**TGGT1_288800, endonuclease/exonuclease/phosphatase family protein in Toxoplasma gondii [transcript=TGGT1_288800-t26_1]**

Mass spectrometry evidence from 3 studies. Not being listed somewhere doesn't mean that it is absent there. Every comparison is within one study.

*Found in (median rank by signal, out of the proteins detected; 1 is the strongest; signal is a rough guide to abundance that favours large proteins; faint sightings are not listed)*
* tachyzoites | #1800 of 4800 (2 studies, 1500 to 2100)
* cultured cells | #1800 of 2600 (1 study)

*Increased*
* iron depletion (deferoxamine) vs control [Toxoplasma gondii GT1 tachyzoites purified from infected human foreskin fibroblast cultures]: 1.6-fold (n=3)